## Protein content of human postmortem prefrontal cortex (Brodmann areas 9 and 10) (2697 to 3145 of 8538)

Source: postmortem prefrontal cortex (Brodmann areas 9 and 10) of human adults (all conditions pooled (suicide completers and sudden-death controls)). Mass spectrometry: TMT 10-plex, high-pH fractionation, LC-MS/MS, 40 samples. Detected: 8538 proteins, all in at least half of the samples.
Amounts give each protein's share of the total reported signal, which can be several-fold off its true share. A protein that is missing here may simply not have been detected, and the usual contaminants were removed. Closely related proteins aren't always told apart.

MANF: 71 ppm; BMERB1: 71 ppm; SMPD3: 71 ppm; KCNA2: 71 ppm; ELFN2: 71 ppm; RUFY1: 71 ppm; NUP205: 71 ppm; ARHGAP12: 71 ppm; ACTL6B: 71 ppm; HINT3: 71 ppm; LDHD: 71 ppm; SEC63: 71 ppm; PRRC2C: 71 ppm; SF3A3: 71 ppm.
ABCF3: 71 ppm; MTAP: 71 ppm; SUPV3L1: 71 ppm; SEMA7A: 71 ppm; PDS5B: 71 ppm; KIT: 71 ppm; OSBPL3: 71 ppm; PDPR: 71 ppm; SEC24B: 71 ppm; RPSA: 71 ppm; ADO: 71 ppm; EFL1: 71 ppm; ARPIN: 70 ppm; TRIM46: 70 ppm.
PTPMT1: 70 ppm; UBL4A: 70 ppm; RNPEP: 70 ppm; PTP4A2: 70 ppm; GYG1: 70 ppm; TRPV2: 70 ppm; PACS2: 70 ppm; NUP155: 70 ppm; JAKMIP2: 70 ppm; STX6: 70 ppm; ADGRB3: 70 ppm; PDP1: 70 ppm; SETD3: 70 ppm; COL14A1: 70 ppm.
PLA2G6: 70 ppm; NISCH: 70 ppm; VPS9D1: 70 ppm; RILPL1: 70 ppm; HECTD3: 70 ppm; TIMM9: 70 ppm; GOLGA5: 70 ppm; SYT3: 70 ppm; TDRKH: 70 ppm; SEZ6L2: 70 ppm; CRYZL1: 69 ppm; F13A1: 69 ppm; JPH3: 69 ppm; BAG5: 69 ppm.
TM9SF4: 69 ppm; NUDT11: 69 ppm; UNC45A: 69 ppm; ABCD2: 69 ppm; SLC22A23: 69 ppm; VPS28: 69 ppm; PYGL: 69 ppm; NMRAL1: 69 ppm; ARHGAP23: 69 ppm; CPNE8: 69 ppm; EEFSEC: 69 ppm; LYSMD1: 69 ppm; CBX3: 69 ppm; COL12A1: 69 ppm.
SLC7A14: 69 ppm; PCM1: 69 ppm; MRPL24: 69 ppm; ABHD11: 69 ppm; ABCB10: 69 ppm; TMEM126A: 69 ppm; ARPP19: 69 ppm; ATAT1: 69 ppm; PSMD9: 69 ppm; GNB4: 69 ppm; RABGEF1: 69 ppm; FXYD6: 69 ppm; PDPK1: 69 ppm; TAOK3: 69 ppm.
ASPSCR1: 69 ppm; SYNGR3: 69 ppm; STX5: 69 ppm; OSBPL2: 69 ppm; TWF1: 68 ppm; MCU: 68 ppm; VPS4B: 68 ppm; M6PR: 68 ppm; BIRC6: 68 ppm; FAM3C: 68 ppm; IGBP1: 68 ppm; CSMD1: 68 ppm; HTATSF1: 68 ppm; CSPG4: 68 ppm.
NDUFA3: 68 ppm; AKAP5: 68 ppm; AGTPBP1: 68 ppm; PSMA2: 68 ppm; CAMK1: 68 ppm; CARMIL2: 68 ppm; PSMB7: 68 ppm; SRPRB: 68 ppm; ACAN: 68 ppm; PTMA: 68 ppm; PPIL3: 68 ppm; CPNE9: 68 ppm; KIFAP3: 68 ppm; RPS25: 68 ppm.
SEC13: 68 ppm; CISD2: 68 ppm; CAVIN2: 68 ppm; CCDC136: 67 ppm; CACNG8: 67 ppm; RPL36: 67 ppm; ERP44: 67 ppm; TMX1: 67 ppm; DARS2: 67 ppm; DGKH: 67 ppm; SSRP1: 67 ppm; MRPS27: 67 ppm; PTPRK: 67 ppm; ITPR2: 67 ppm.
HARS2: 67 ppm; ATCAY: 67 ppm; PREB: 67 ppm; NSUN2: 67 ppm; SART1: 67 ppm; SLC2A1: 67 ppm; PRPF31: 67 ppm; MRPL45: 67 ppm; DOC2A: 67 ppm; CYB5R2: 67 ppm; COASY: 67 ppm; ARVCF: 67 ppm; ENPP6: 67 ppm; CLMN: 66 ppm.
MIPEP: 66 ppm; TMED4: 66 ppm; STAU2: 66 ppm; MEAK7: 66 ppm; FRY: 66 ppm; HMGB2: 66 ppm; SRSF2: 66 ppm; CDC5L: 66 ppm; NRP2: 66 ppm; RCC2: 66 ppm; EPM2AIP1: 66 ppm; BRK1: 66 ppm; MVD: 66 ppm; BPHL: 66 ppm.
FMNL1: 66 ppm; PTPRE: 66 ppm; CERT1: 66 ppm; PMM1: 66 ppm; PLEKHB1: 66 ppm; MTMR9: 66 ppm; ADCY8: 66 ppm; PPP6C: 66 ppm; ECHDC1: 66 ppm; TMEM43: 66 ppm; WDR81: 66 ppm; API5: 66 ppm; IKBKG: 66 ppm; GUCY1A1: 66 ppm.
DMAC2L: 66 ppm; RPL35: 66 ppm; TTR: 65 ppm; EIF3F: 65 ppm; HID1: 65 ppm; PLCD3: 65 ppm; INPP1: 65 ppm; ATG16L1: 65 ppm; FGFR1OP2: 65 ppm; RPS23: 65 ppm; DGUOK: 65 ppm; WASHC5: 65 ppm; ATOX1: 65 ppm; GNG5: 65 ppm.
CAND2: 65 ppm; TTLL12: 65 ppm; CSNK1E: 65 ppm; RBM4B: 65 ppm; RNF20: 65 ppm; FKBP5: 65 ppm; UBA5: 65 ppm; FAM114A2: 65 ppm; EML4: 65 ppm; NHLRC2: 65 ppm; NT5DC1: 65 ppm; CCDC92: 65 ppm; ANO10: 65 ppm; KIAA1549: 65 ppm.
DENND4B: 65 ppm; NES: 65 ppm; BMPR2: 65 ppm; COL18A1: 65 ppm; UBA3: 65 ppm; NUTF2: 64 ppm; COA7: 64 ppm; NTRK2: 64 ppm; SYNRG: 64 ppm; NACA: 64 ppm; SEL1L: 64 ppm; DIABLO: 64 ppm; RPL38: 64 ppm; PPP1R2: 64 ppm.
MT-ATP8: 64 ppm; DEK: 64 ppm; CLPX: 64 ppm; SLC39A10: 64 ppm; EIF1AX: 64 ppm; PNMA8B: 64 ppm; CNK3/IPCEF1: 64 ppm; FUBP3: 64 ppm; TRAPPC12: 64 ppm; GNPAT: 64 ppm; ABI1: 64 ppm; MIF: 64 ppm; PTRHD1: 64 ppm; MFN1: 64 ppm.
CPEB3: 64 ppm; GAA: 64 ppm; BCKDK: 64 ppm; CLCC1: 64 ppm; PPP6R2: 63 ppm; NSDHL: 63 ppm; TNXB: 63 ppm; SLIT1: 63 ppm; AKAP7: 63 ppm; ADCY5: 63 ppm; AGO2: 63 ppm; PAK5: 63 ppm; GALK1: 63 ppm; CBS: 63 ppm.
PRICKLE2: 63 ppm; U2SURP: 63 ppm; WDR11: 63 ppm; EHD2: 63 ppm; LIMK1: 63 ppm; MSRA: 63 ppm; COPS8: 63 ppm; NWD2: 63 ppm; SIPA1L2: 63 ppm; IGF1R: 63 ppm; CPPED1: 63 ppm; SDCBP: 63 ppm; SYTL2: 63 ppm; CARS2: 63 ppm.
MRPL47: 63 ppm; GATB: 63 ppm; BCL2L13: 63 ppm; EIF2B3: 63 ppm; ADGRB1: 62 ppm; SBF2: 62 ppm; DPP8: 62 ppm; CLVS2: 62 ppm; GNG12: 62 ppm; LSS: 62 ppm; WDR41: 62 ppm; HTRA2: 62 ppm; DHRS4: 62 ppm; LRP4: 62 ppm.
MTMR10: 62 ppm; NUDT5: 62 ppm; CAB39L: 62 ppm; DYSF: 62 ppm; SPATA2: 62 ppm; PPM1F: 62 ppm; SLC8A3: 62 ppm; ABLIM3: 62 ppm; MTMR6: 62 ppm; ARHGEF9: 62 ppm; CPSF7: 62 ppm; BNIP1: 62 ppm; CLYBL: 62 ppm; LAMB1: 62 ppm.
PTPRJ: 62 ppm; GM2A: 62 ppm; SURF1: 62 ppm; HLA-A: 62 ppm; GBE1: 62 ppm; UMPS: 62 ppm; GHDC: 62 ppm; PRAF2: 61 ppm; TOMM34: 61 ppm; TRIP11: 61 ppm; GBF1: 61 ppm; BROX: 61 ppm; RBM39: 61 ppm; NAA10: 61 ppm.
MTCL1: 61 ppm; UNC80: 61 ppm; H3-7: 61 ppm; EPHX2: 61 ppm; FMC1: 61 ppm; MAIP1: 61 ppm; ELMO1: 61 ppm; PLPP3: 61 ppm; HSPA12B: 61 ppm; BAIAP3: 61 ppm; GFUS: 61 ppm; RUNDC3A: 61 ppm; ROBO1: 61 ppm; C1orf95: 61 ppm.
TBCC: 61 ppm; FXR1: 61 ppm; DDHD2: 61 ppm; BEGAIN: 61 ppm; NUDT9: 61 ppm; PPP1R8: 61 ppm; CZIB: 61 ppm; GMFG: 61 ppm; CLCN3: 60 ppm; MMS19: 60 ppm; VPS36: 60 ppm; CLIC4: 60 ppm; TBC1D4: 60 ppm; GALNT2: 60 ppm.
TCP11L1: 60 ppm; ADGRB2: 60 ppm; LAMA4: 60 ppm; MAP9: 60 ppm; SCN8A: 60 ppm; ERGIC1: 60 ppm; ADPRS: 60 ppm; RAB8A: 60 ppm; GFOD1: 60 ppm; TIMMDC1: 60 ppm; CCNY: 60 ppm; RSU1: 60 ppm; CDH8: 60 ppm; AGPAT5: 60 ppm.
METAP2: 60 ppm; NF2: 60 ppm; SNRPA1: 60 ppm; FBLL1: 60 ppm; MRPL49: 60 ppm; PGRMC2: 60 ppm; TTC9: 60 ppm; METTL7A: 60 ppm; RETSAT: 59 ppm; NDUFAF7: 59 ppm; NIT1: 59 ppm; TESC: 59 ppm; KIDINS220: 59 ppm; TM7SF2: 59 ppm.
USP31: 59 ppm; GATD1: 59 ppm; ANKIB1: 59 ppm; PRKAA2: 59 ppm; SERPINA3: 59 ppm; SNX17: 59 ppm; TMEM94: 59 ppm; SLC27A1: 59 ppm; HNMT: 59 ppm; ADAM11: 59 ppm; PPP3CC: 59 ppm; SHOC2: 59 ppm; MGLL: 59 ppm; SEZ6L: 59 ppm.
PRUNE1: 59 ppm; NENF: 59 ppm; AASDHPPT: 59 ppm; MRRF: 59 ppm; KIF3C: 59 ppm; MTREX: 59 ppm; CSNK1G2: 59 ppm; SULT1A1: 59 ppm; ATL2: 59 ppm; CDK14: 59 ppm; ELMOD1: 59 ppm; ALDH16A1: 58 ppm; TIMM13: 58 ppm; GRAMD4: 58 ppm.
RP2: 58 ppm; SYAP1: 58 ppm; TRIM9: 58 ppm; RGS20: 58 ppm; BLMH: 58 ppm; STRN4: 58 ppm; CENPV: 58 ppm; ATP6V1G1: 58 ppm; HSD17B11: 58 ppm; CNTN5: 58 ppm; WIPF3: 58 ppm; AMT: 58 ppm; GET4: 58 ppm; GPD1: 58 ppm.
PCNT: 58 ppm; RNMT: 58 ppm; BLTP3A: 58 ppm; IDE: 58 ppm; MACROD1: 58 ppm; BPGM: 58 ppm; ATXN2: 58 ppm; DAP3: 58 ppm; AASS: 58 ppm; SRSF10: 58 ppm; MDGA2: 58 ppm; TRAF3: 58 ppm; CBR4: 57 ppm; STX4: 57 ppm.
ZW10: 57 ppm; UVRAG: 57 ppm; IK: 57 ppm; NHP2L1: 57 ppm; SIRT5: 57 ppm; MAP4K2: 57 ppm; RABL3: 57 ppm; HNRPLL: 57 ppm; FAM131B: 57 ppm; TMX2: 57 ppm; GCLM: 57 ppm; MAP4K3: 57 ppm; ACSS2: 57 ppm; CNTFR: 57 ppm.
ZNF365: 57 ppm; EMC2: 57 ppm; OXA1L: 57 ppm; HABP4: 57 ppm; TRIP12: 57 ppm; TMEM35A: 57 ppm; SHISA7: 57 ppm; TERF2IP: 57 ppm; GLTP: 57 ppm; COPG2: 57 ppm; EMC7: 57 ppm; KSR1: 57 ppm; ERH: 57 ppm; TOM1: 57 ppm.
PRRC2A: 57 ppm; UBE2I: 56 ppm; TRA2B: 56 ppm; GC: 56 ppm; THEM6: 56 ppm; PCDH10: 56 ppm; AMOT: 56 ppm; HEBP2: 56 ppm; GFM2: 56 ppm; HSPB8: 56 ppm; NUDCD1: 56 ppm; CNPY3: 56 ppm; CNTNAP4: 56 ppm; H2AC21: 56 ppm.
SEH1L: 56 ppm.